# DNA polymerase delta subunit 2 (POLD2), Sus scrofa

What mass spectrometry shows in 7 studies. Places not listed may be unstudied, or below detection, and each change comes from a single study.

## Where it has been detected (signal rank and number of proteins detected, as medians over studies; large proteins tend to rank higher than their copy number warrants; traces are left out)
- granulosa cells | no. 1700 of 3700 (2 studies, 1500 to 1800)
- peripheral blood mononuclear cells | no. 1900 of 2800 (1 study)
- pancreatic ductal organoids | no. 3600 of 8300 (1 study)
- pancreas | no. 3100 of 6000 (1 study)
- liver | no. 3400 of 5600 (1 study)
- anterior pituitary cells | no. 4200 of 6400 (1 study)